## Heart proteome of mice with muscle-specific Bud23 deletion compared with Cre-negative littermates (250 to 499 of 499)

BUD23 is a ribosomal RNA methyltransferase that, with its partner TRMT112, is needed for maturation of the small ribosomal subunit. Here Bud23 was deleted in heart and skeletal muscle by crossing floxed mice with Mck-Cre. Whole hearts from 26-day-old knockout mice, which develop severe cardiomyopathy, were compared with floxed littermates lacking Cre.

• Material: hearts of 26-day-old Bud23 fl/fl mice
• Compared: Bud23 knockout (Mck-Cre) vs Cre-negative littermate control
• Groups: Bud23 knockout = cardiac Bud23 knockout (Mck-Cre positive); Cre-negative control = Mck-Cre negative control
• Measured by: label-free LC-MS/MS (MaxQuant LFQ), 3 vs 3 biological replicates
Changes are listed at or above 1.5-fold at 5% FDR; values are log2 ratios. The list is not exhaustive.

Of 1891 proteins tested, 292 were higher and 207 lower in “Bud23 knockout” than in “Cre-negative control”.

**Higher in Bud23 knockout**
Sarcolemmal membrane-associated protein (Slmap): +0.9, 3/3 agree, q=0.0003; Eukaryotic translation initiation factor 3 subunit I (Eif3i): +0.9, 3/3 agree, q=0.001; Golgi resident protein GCP60 (Acbd3): +0.9, 3/3 agree, q=0.01; Thioredoxin domain-containing protein 5 (Txndc5): +0.9, 3/3 agree, q=0.006; Cysteine and glycine-rich protein 2 (Csrp2): +0.9, 3/3 agree, q=0.003; Dolichol-phosphate mannosyltransferase subunit 1 (Dpm1): +0.9, 2/2 agree, q=0.009; Tubulin beta-6 chain (Tubb6): +0.9, 3/3 agree, q=0.03; Protein disulfide-isomerase (P4hb): +0.9, 3/3 agree, q=0.0003; N-alpha-acetyltransferase 10 (Naa10/Naa11): +0.9, 3/3 agree, q=0.01; Proteasome subunit beta type-5 (Psmb5): +0.9, 3/3 agree, q=0.0007; Eukaryotic translation initiation factor 3 subunit E (Eif3e): +0.9, 3/3 agree, q=0.001; Large ribosomal subunit protein eL15 (Rpl15): +0.9, 3/3 agree, q=0.003; Eukaryotic peptide chain release factor GTP-binding subunit ERF3A (Gspt1): +0.9, 3/3 agree, q=0.004; Peptidyl-prolyl cis-trans isomerase FKBP1A (Fkbp1a): +0.9, 3/3 agree, q=0.005; rRNA 2'-O-methyltransferase fibrillarin (Fbl): +0.9, 3/3 agree, q=0.001; Translation initiation factor eIF2B subunit epsilon (Eif2b5): +0.9, 3/3 agree, q=0.002; Transmembrane emp24 domain-containing protein 9 (Tmed9): +0.8, 3/3 agree, q=0.001; Filamin-C (Flnc): +0.8, 3/3 agree, q=0.0003; Transmembrane protein 43 (Tmem43): +0.8, 3/3 agree, q=0.01; Kinesin light chain 2 (Klc2): +0.8, 3/3 agree, q=0.03; Importin-5 (Ipo5): +0.8, 3/3 agree, q=0.0006; Alpha-actinin-1 (Actn1): +0.8, 3/3 agree, q=0.0009; Large ribosomal subunit protein eL29 (Rpl29): +0.8, 3/3 agree, q=0.002; Cytoplasmic dynein 1 intermediate chain 2 (Dync1i2): +0.8, 3/3 agree, q=0.003; Cell surface glycoprotein MUC18 (Mcam): +0.8, 3/3 agree, q=0.01; Septin-8 (Septin8): +0.8, 3/3 agree, q=0.005; Leucine-rich repeat-containing protein 47 (Lrrc47): +0.8, 3/3 agree, q=0.002.
Fibulin-5 (Fbln5): +0.8, 3/3 agree, q=0.002; Large ribosomal subunit protein eL34 (Rpl34): +0.8, 3/3 agree, q=0.004; Cytoplasmic dynein 1 light intermediate chain 1 (Dync1li1): +0.8, 3/3 agree, q=0.0007; T-complex protein 1 subunit theta (Cct8): +0.8, 3/3 agree, q=0.0005; Zyxin (Zyx): +0.8, 3/3 agree, q=0.005; MICOS complex subunit Mic10 (Micos10): +0.8, 3/3 agree, q=0.02; Desmin (Des): +0.8, 3/3 agree, q=0.0007; 14-3-3 protein zeta/delta (Ywhaz): +0.8, 3/3 agree, q=0.001; Heat shock protein beta-7 (Hspb7): +0.8, 3/3 agree, q=0.0005; Annexin A4 (Anxa4): +0.8, 3/3 agree, q=0.02; Troponin I, slow skeletal muscle (Tnni1): +0.8, 3/3 agree, q=0.005; Programmed cell death 6-interacting protein (Pdcd6ip): +0.8, 3/3 agree, q=0.001; Large ribosomal subunit protein eL20 (Rpl18a): +0.8, 3/3 agree, q=0.04; Acyl-coenzyme A thioesterase 9, mitochondrial (Acot9/Acot10): +0.8, 3/3 agree, q=0.001; Fascin (Fscn1): +0.8, 3/3 agree, q=0.001; T-complex protein 1 subunit epsilon (Cct5): +0.8, 3/3 agree, q=0.0006; Eukaryotic translation initiation factor 3 subunit G (Eif3g): +0.8, 3/3 agree, q=0.008; 26S proteasome non-ATPase regulatory subunit 6 (Psmd6): +0.8, 3/3 agree, q=0.006; Fibronectin (Fn1): +0.8, 3/3 agree, q=0.0008; Proteasome subunit beta type-4 (Psmb4): +0.7, 3/3 agree, q=0.003; Prostamide/prostaglandin F synthase (Prxl2b): +0.7, 3/3 agree, q=0.005; Collagen alpha-1(XVIII) chain (Col18a1): +0.7, 3/3 agree, q=0.008; Nucleoside diphosphate kinase B (Nme2): +0.7, 3/3 agree, q=0.0003; Obscurin-like protein 1 (Obsl1): +0.7, 3/3 agree, q=0.007; Large ribosomal subunit protein eL43 (Rpl37a): +0.7, 3/3 agree, q=0.005; Phosphatidylinositol-binding clathrin assembly protein (Picalm): +0.7, 3/3 agree, q=0.005; T-complex protein 1 subunit delta (Cct4): +0.7, 3/3 agree, q=0.0005.
Collagen alpha-2(IV) chain (Col4a2): +0.7, 3/3 agree, q=0.009; Small nuclear ribonucleoprotein Sm D2 (Snrpd2): +0.7, 3/3 agree, q=0.006; Glutathione peroxidase 7 (Gpx7): +0.7, 3/3 agree, q=0.01; 14-3-3 protein eta (Ywhah): +0.7, 3/3 agree, q=0.006; ATP-dependent RNA helicase DDX3X (Ddx3x/D1Pas1): +0.7, 3/3 agree, q=0.001; Eukaryotic translation initiation factor 3 subunit J-A (Eif3j1/Eif3j2): +0.7, 3/3 agree, q=0.006; EH domain-binding protein 1-like protein 1 (Ehbp1l1): +0.7, 3/3 agree, q=0.03; T-complex protein 1 subunit eta (Cct7): +0.7, 3/3 agree, q=0.0007; Proteasome subunit alpha type-3 (Psma3): +0.7, 3/3 agree, q=0.004; Adapter Sh3bgrl (Sh3bgrl): +0.7, 3/3 agree, q=0.01; 26S proteasome non-ATPase regulatory subunit 3 (Psmd3): +0.7, 3/3 agree, q=0.001; NHP2-like protein 1 (Snu13): +0.7, 3/3 agree, q=0.03; Nucleolin (Ncl): +0.7, 3/3 agree, q=0.0007; Synaptopodin-2 (Synpo2): +0.7, 3/3 agree, q=0.01; Actin-related protein 2/3 complex subunit 2 (Arpc2): +0.7, 3/3 agree, q=0.002; Guanine nucleotide-binding protein G(o) subunit alpha (Gnao1): +0.7, 3/3 agree, q=0.008; Transgelin-2 (Tagln2): +0.7, 3/3 agree, q=0.001; Serine/arginine-rich splicing factor 5 (Srsf5): +0.7, 3/3 agree, q=0.01; 26S proteasome non-ATPase regulatory subunit 13 (Psmd13): +0.7, 3/3 agree, q=0.002; Eukaryotic translation initiation factor 3 subunit D (Eif3d): +0.7, 3/3 agree, q=0.001; Proteasome subunit alpha type-6 (Psma6): +0.7, 3/3 agree, q=0.004; Coactosin-like protein (Cotl1): +0.7, 3/3 agree, q=0.04; ATP-binding cassette sub-family E member 1 (Abce1): +0.7, 3/3 agree, q=0.001; Trifunctional purine biosynthetic protein adenosine-3 (Gart): +0.7, 3/3 agree, q=0.007; Hypoxanthine-guanine phosphoribosyltransferase (Hprt1): +0.7, 3/3 agree, q=0.004; T-complex protein 1 subunit alpha (Tcp1): +0.7, 3/3 agree, q=0.001; Proteasome subunit beta type-6 (Psmb6): +0.7, 3/3 agree, q=0.001.
Tubulin beta-2B chain (Tubb2b): +0.7, 3/3 agree, q=0.003; Coatomer subunit delta (Arcn1): +0.7, 3/3 agree, q=0.002; Galectin-1 (Lgals1): +0.7, 3/3 agree, q=0.002; Transforming growth factor beta-1-induced transcript 1 protein (Tgfb1i1): +0.7, 3/3 agree, q=0.01; Methionine-R-sulfoxide reductase B3, mitochondrial (Msrb3): +0.7, 3/3 agree, q=0.002; Inositol monophosphatase 1 (Impa1): +0.7, 3/3 agree, q=0.01; T-complex protein 1 subunit zeta (Cct6a): +0.7, 3/3 agree, q=0.001; U6 snRNA-associated Sm-like protein LSm4 (Lsm4): +0.7, 2/2 agree, q=0.04; Large ribosomal subunit protein uL30 (Rpl7): +0.7, 3/3 agree, q=0.003; Coatomer subunit alpha (Copa): +0.7, 3/3 agree, q=0.001; Eukaryotic translation initiation factor 3 subunit B (Eif3b): +0.6, 3/3 agree, q=0.002; Plastin-2 (Lcp1): +0.6, 3/3 agree, q=0.04; Lysosome-associated membrane glycoprotein 1 (Lamp1): +0.6, 3/3 agree, q=0.01; AP-1 complex subunit gamma-1 (Ap1g1): +0.6, 3/3 agree, q=0.03; Membrane-associated progesterone receptor component 2 (Pgrmc2): +0.6, 3/3 agree, q=0.03; Platelet-activating factor acetylhydrolase IB subunit beta (Pafah1b1): +0.6, 3/3 agree, q=0.01; NEDD8-conjugating enzyme Ubc12 (Ube2m): +0.6, 3/3 agree, q=0.006; 26S proteasome non-ATPase regulatory subunit 14 (Psmd14): +0.6, 3/3 agree, q=0.003; Mitochondrial import receptor subunit TOM5 homolog (Tomm5): +0.6, 3/3 agree, q=0.03; 26S proteasome regulatory subunit 6B (Psmc4): +0.6, 3/3 agree, q=0.002; Serine/arginine-rich splicing factor 1 (Srsf1): +0.6, 3/3 agree, q=0.01; Eukaryotic translation initiation factor 2 subunit 2 (Eif2s2): +0.6, 3/3 agree, q=0.003; Large ribosomal subunit protein eL28 (Rpl28): +0.6, 3/3 agree, q=0.008; Transmembrane protein 33 (Tmem33): +0.6, 3/3 agree, q=0.03; Aldo-keto reductase family 1 member A1 (Akr1a1): +0.6, 3/3 agree, q=0.01; Membrane-associated progesterone receptor component 1 (Pgrmc1): +0.6, 2/2 agree, q=0.01; BAG family molecular chaperone regulator 2 (Bag2): +0.6, 3/3 agree, q=0.008.
Eukaryotic translation initiation factor 3 subunit C (Eif3c): +0.6, 3/3 agree, q=0.001; Integrin alpha-5 (Itga5): +0.6, 3/3 agree, q=0.02; AP-2 complex subunit beta (Ap2b1): +0.6, 3/3 agree, q=0.02; Calumenin (Calu): +0.6, 3/3 agree, q=0.006; Inosine-5'-monophosphate dehydrogenase 2 (Impdh2): +0.6, 3/3 agree, q=0.01; Prostacyclin synthase (Ptgis): +0.6, 3/3 agree, q=0.02; 26S proteasome non-ATPase regulatory subunit 2 (Psmd2): +0.6, 3/3 agree, q=0.0009; Large ribosomal subunit protein eL6 (Rpl6): +0.6, 3/3 agree, q=0.002; Protein transport protein Sec23A (Sec23a): +0.6, 3/3 agree, q=0.004; Adenylyl cyclase-associated protein 2 (Cap2): +0.6, 3/3 agree, q=0.002; Importin subunit beta-1 (Kpnb1): +0.6, 3/3 agree, q=0.002; Vimentin (Vim): +0.6, 3/3 agree, q=0.03; NADH-cytochrome b5 reductase 3 (Cyb5r3): +0.6, 3/3 agree, q=0.01; Glutaredoxin-3 (Glrx3): +0.6, 3/3 agree, q=0.003; Tripartite motif-containing protein 54 (Trim54): +0.6, 3/3 agree, q=0.003; Myosin-9 (Myh9): +0.6, 3/3 agree, q=0.001; Prolyl 4-hydroxylase subunit alpha-1 (P4ha1): +0.6, 3/3 agree, q=0.04; Threonine--tRNA ligase 1, cytoplasmic (Tars1): +0.6, 3/3 agree, q=0.03; Large ribosomal subunit protein eL18 (Rpl18): +0.6, 3/3 agree, q=0.008; Kinesin-1 heavy chain (Kif5b): +0.6, 3/3 agree, q=0.005; B-cell receptor-associated protein 31 (Bcap31): +0.6, 3/3 agree, q=0.03; Transmembrane emp24 domain-containing protein 10 (Tmed10): +0.6, 3/3 agree, q=0.003; PDZ and LIM domain protein 1 (Pdlim1): +0.6, 3/3 agree, q=0.005; Large ribosomal subunit protein eL31 (Rpl31): +0.6, 3/3 agree, q=0.003; Alpha-crystallin B chain (Cryab): +0.6, 3/3 agree, q=0.002; Stress-induced-phosphoprotein 1 (Stip1): +0.6, 3/3 agree, q=0.002; Mitochondrial import inner membrane translocase subunit Tim9 (Timm9): +0.6, 3/3 agree, q=0.005.
Large ribosomal subunit protein uL2 (Rpl8): +0.6, 3/3 agree, q=0.01.

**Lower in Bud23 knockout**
Mitochondrial 2-oxoglutarate/malate carrier protein (Slc25a11): -0.8, 3/3 agree, q=0.0007; Ornithine aminotransferase, mitochondrial (Oat): -0.8, 3/3 agree, q=0.002; Methylglutaconyl-CoA hydratase, mitochondrial (Auh): -0.8, 3/3 agree, q=0.0005; Acyl-CoA-binding protein (Dbi): -0.8, 3/3 agree, q=0.01; Translational activator of cytochrome c oxidase 1 (Taco1): -0.8, 3/3 agree, q=0.002; Isocitrate dehydrogenase [NADP] cytoplasmic (Idh1): -0.8, 3/3 agree, q=0.001; 2-oxoisovalerate dehydrogenase subunit alpha, mitochondrial (Bckdha): -0.8, 3/3 agree, q=0.003; Tripartite motif-containing protein 72 (Trim72): -0.8, 3/3 agree, q=0.003; Epimerase family protein SDR39U1 (Sdr39u1): -0.8, 3/3 agree, q=0.002; Dihydroorotate dehydrogenase (quinone), mitochondrial (Dhodh): -0.8, 3/3 agree, q=0.01; Adenylate kinase 4, mitochondrial (Ak4): -0.8, 2/2 agree, q=0.02; Tubulin alpha-1C chain (Tuba1c): -0.8, 3/3 agree, q=0.03; Optic atrophy 3 protein homolog (Opa3): -0.8, 3/3 agree, q=0.003.
Thioredoxin-dependent peroxide reductase, mitochondrial (Prdx3): -0.8, 3/3 agree, q=0.002; Calpain-1 catalytic subunit (Capn1): -0.8, 2/2 agree, q=0.008; NADPH-dependent 3-demethoxyubiquinone 3-hydroxylase, mitochondrial (Coq7): -0.8, 3/3 agree, q=0.003; Endonuclease G, mitochondrial (Endog): -0.8, 3/3 agree, q=0.005; Spectrin alpha chain, erythrocytic 1 (Spta1): -0.8, 3/3 agree, q=0.003; Carnitine O-palmitoyltransferase 2, mitochondrial (Cpt2): -0.7, 3/3 agree, q=0.0006; ATP synthase F(0) complex subunit f, mitochondrial (Atp5mf): -0.7, 3/3 agree, q=0.006; Isocitrate dehydrogenase [NAD] subunit gamma 1, mitochondrial (Idh3g): -0.7, 3/3 agree, q=0.0007; Prostaglandin reductase 2 (Ptgr2): -0.7, 3/3 agree, q=0.003; Very long-chain specific acyl-CoA dehydrogenase, mitochondrial (Acadvl): -0.7, 3/3 agree, q=0.0008; Dehydrogenase/reductase SDR family member 4 (Dhrs4): -0.7, 3/3 agree, q=0.004; Methylmalonic aciduria type A homolog, mitochondrial (Mmaa): -0.7, 3/3 agree, q=0.02; L-lactate dehydrogenase B chain (Ldhb): -0.7, 3/3 agree, q=0.0004.
Mitochondrial import inner membrane translocase subunit TIM14 (Dnajc19): -0.7, 3/3 agree, q=0.003; Quinone oxidoreductase (Cryz): -0.7, 3/3 agree, q=0.01; Myozenin-2 (Myoz2): -0.7, 3/3 agree, q=0.001; Myosin-14 (Myh14): -0.7, 3/3 agree, q=0.02; N-acyl-aromatic-L-amino acid amidohydrolase (carboxylate-forming) (Acy3): -0.7, 2/2 agree, q=0.04; Bifunctional epoxide hydrolase 2 (Ephx2): -0.7, 3/3 agree, q=0.001; Myoglobin (Mb): -0.7, 3/3 agree, q=0.02; Apoptosis-inducing factor 1, mitochondrial (Aifm1): -0.7, 3/3 agree, q=0.0005; NADH-ubiquinone oxidoreductase chain 1 (Mtnd1): -0.7, 3/3 agree, q=0.002; NADH dehydrogenase [ubiquinone] 1 alpha subcomplex subunit 13 (Ndufa13): -0.7, 3/3 agree, q=0.002; Mannose-6-phosphate isomerase (Mpi): -0.7, 3/3 agree, q=0.0006; cAMP-dependent protein kinase type II-alpha regulatory subunit (Prkar2a): -0.7, 3/3 agree, q=0.003; Troponin C, slow skeletal and cardiac muscles (Tnnc1): -0.7, 3/3 agree, q=0.009.
Carboxylesterase 1C (Ces1c): -0.7, 3/3 agree, q=0.006; Sodium/potassium-transporting ATPase subunit alpha-1 (Atp1a1): -0.7, 3/3 agree, q=0.0004; Long-chain-fatty-acid--CoA ligase 1 (Acsl1): -0.7, 3/3 agree, q=0.0005; Protein phosphatase 1 regulatory subunit 3A (Ppp1r3a): -0.7, 3/3 agree, q=0.02; NLR family member X1 (Nlrx1): -0.7, 3/3 agree, q=0.009; Calsequestrin-2 (Casq2): -0.7, 3/3 agree, q=0.003; Aldehyde dehydrogenase, mitochondrial (Aldh2): -0.7, 3/3 agree, q=0.0009; Integrin alpha-7 (Itga7): -0.7, 3/3 agree, q=0.0009; NADH dehydrogenase [ubiquinone] iron-sulfur protein 8, mitochondrial (Ndufs8): -0.7, 3/3 agree, q=0.002; Mitochondrial 10-formyltetrahydrofolate dehydrogenase (Aldh1l2): -0.7, 3/3 agree, q=0.01; Heat shock protein beta-6 (Hspb6): -0.7, 3/3 agree, q=0.0006; Disks large homolog 1 (Dlg1): -0.7, 2/2 agree, q=0.01; Fumarate hydratase, mitochondrial (Fh): -0.7, 3/3 agree, q=0.0004.
Carnitine O-palmitoyltransferase 1, muscle isoform (Cpt1b): -0.7, 3/3 agree, q=0.0008; Cytosolic 5'-nucleotidase 3A (Nt5c3a): -0.7, 3/3 agree, q=0.001; Trimethyllysine dioxygenase, mitochondrial (Tmlhe): -0.7, 3/3 agree, q=0.01; Serine hydrolase BPHL (Bphl): -0.7, 3/3 agree, q=0.005; NADH dehydrogenase [ubiquinone] 1 beta subcomplex subunit 5, mitochondrial (Ndufb5): -0.7, 3/3 agree, q=0.002; Delta(3,5)-Delta(2,4)-dienoyl-CoA isomerase, mitochondrial (Ech1): -0.7, 3/3 agree, q=0.0006; ATP synthase mitochondrial F1 complex assembly factor 1 (Atpaf1): -0.7, 2/2 agree, q=0.009; MICOS complex subunit Mic27 (Apool): -0.7, 3/3 agree, q=0.001; Spectrin beta chain, erythrocytic (Sptb): -0.7, 3/3 agree, q=0.001; Mitochondrial import inner membrane translocase subunit TIM44 (Timm44): -0.7, 3/3 agree, q=0.0009; DnaJ homolog subfamily A member 3, mitochondrial (Dnaja3): -0.7, 3/3 agree, q=0.002; Sodium/potassium-transporting ATPase subunit beta-1 (Atp1b1): -0.7, 3/3 agree, q=0.002; Myosin light chain kinase 3 (Mylk3): -0.7, 3/3 agree, q=0.001.
NADH dehydrogenase [ubiquinone] iron-sulfur protein 3, mitochondrial (Ndufs3): -0.6, 3/3 agree, q=0.002; Glyceraldehyde-3-phosphate dehydrogenase (Gapdh): -0.6, 3/3 agree, q=0.002; Phosphatidate cytidylyltransferase 2 (Cds2): -0.6, 3/3 agree, q=0.003; Enoyl-CoA hydratase, mitochondrial (Echs1): -0.6, 3/3 agree, q=0.003; Ras-related protein Rab-12 (Rab12): -0.6, 2/2 agree, q=0.05; (3R)-3-hydroxyacyl-CoA dehydrogenase (Hsd17b8): -0.6, 3/3 agree, q=0.005; SPRY domain-containing protein 4 (Spryd4): -0.6, 3/3 agree, q=0.01; Electron transfer flavoprotein regulatory factor 1 (Etfrf1): -0.6, 2/2 agree, q=0.02; Glycogen phosphorylase, muscle form (Pygm): -0.6, 3/3 agree, q=0.0009; NADH dehydrogenase [ubiquinone] iron-sulfur protein 2, mitochondrial (Ndufs2): -0.6, 3/3 agree, q=0.002; Elongation factor Ts, mitochondrial (Tsfm): -0.6, 3/3 agree, q=0.002; Ecto-ADP-ribosyltransferase 3 (Art3): -0.6, 3/3 agree, q=0.01; Aldose reductase-related protein 2 (Akr1b8): -0.6, 3/3 agree, q=0.008.
Large ribosomal subunit protein mL45 (Mrpl45): -0.6, 3/3 agree, q=0.005; ATP-binding cassette sub-family B member 10, mitochondrial (Abcb10): -0.6, 3/3 agree, q=0.002; Acetyl-CoA carboxylase 2 (Acacb): -0.6, 3/3 agree, q=0.03; Oxaloacetate tautomerase Fahd2a, mitochondrial (Fahd2a): -0.6, 3/3 agree, q=0.02; Voltage-dependent calcium channel subunit alpha-2/delta-1 (Cacna2d1): -0.6, 3/3 agree, q=0.01; Troponin I, cardiac muscle (Tnni3): -0.6, 3/3 agree, q=0.003; Peptidyl-prolyl cis-trans isomerase F, mitochondrial (Ppif): -0.6, 3/3 agree, q=0.002; Band 3 anion transport protein (Slc4a1): -0.6, 3/3 agree, q=0.02; Large ribosomal subunit protein uL14m (Mrpl14): -0.6, 3/3 agree, q=0.01; Trifunctional enzyme subunit alpha, mitochondrial (Hadha): -0.6, 3/3 agree, q=0.001; ATP synthase F(0) complex subunit g, mitochondrial (Atp5mg): -0.6, 3/3 agree, q=0.002; Troponin T, cardiac muscle (Tnnt2): -0.6, 3/3 agree, q=0.003; Large ribosomal subunit protein mL40 (Mrpl40): -0.6, 3/3 agree, q=0.006.
Pyruvate dehydrogenase E1 component subunit beta, mitochondrial (Pdhb): -0.6, 3/3 agree, q=0.001; Non-selective voltage-gated ion channel VDAC3 (Vdac3): -0.6, 3/3 agree, q=0.0006; ATP synthase subunit s, mitochondrial (Dmac2l): -0.6, 3/3 agree, q=0.005; Tropomyosin alpha-1 chain (Tpm1): -0.6, 3/3 agree, q=0.005; Glycine cleavage system H protein, mitochondrial (Gcsh): -0.6, 3/3 agree, q=0.02; Isovaleryl-CoA dehydrogenase, mitochondrial (Ivd): -0.6, 3/3 agree, q=0.002; Protein SCO1 homolog, mitochondrial (Sco1): -0.6, 3/3 agree, q=0.02; Cysteine-rich protein 2 (Crip2): -0.6, 3/3 agree, q=0.01; Acyl-coenzyme A thioesterase 13 (Acot13): -0.6, 3/3 agree, q=0.005; Aflatoxin B1 aldehyde reductase member 2 (Akr7a2): -0.6, 2/2 agree, q=0.009; Acetyl-CoA acetyltransferase, mitochondrial (Acat1): -0.6, 3/3 agree, q=0.0007; Serine beta-lactamase-like protein LACTB, mitochondrial (Lactb): -0.6, 3/3 agree, q=0.003; Mitochondrial Rho GTPase 1 (Rhot1): -0.6, 3/3 agree, q=0.008.
Sodium/potassium-transporting ATPase subunit beta-3 (Atp1b3): -0.6, 3/3 agree, q=0.003; F-actin-capping protein subunit alpha-2 (Capza2): -0.6, 3/3 agree, q=0.001; Aspartate aminotransferase, cytoplasmic (Got1): -0.6, 3/3 agree, q=0.002; Ubiquinone biosynthesis monooxygenase COQ6, mitochondrial (Coq6): -0.6, 3/3 agree, q=0.001; D-dopachrome decarboxylase (Ddt): -0.6, 3/3 agree, q=0.03; Alpha-1-antitrypsin 1-4 (Serpina1d): -0.6, 3/3 agree, q=0.03; Isocitrate dehydrogenase [NAD] subunit alpha, mitochondrial (Idh3a): -0.6, 3/3 agree, q=0.001; Prostaglandin reductase-3 (Ptgr3): -0.6, 3/3 agree, q=0.007; Dihydrolipoyllysine-residue acetyltransferase component of pyruvate dehydrogenase complex, mitochondrial (Dlat): -0.6, 3/3 agree, q=0.003; Cytochrome c oxidase assembly factor 7 (Coa7): -0.6, 2/2 agree, q=0.01.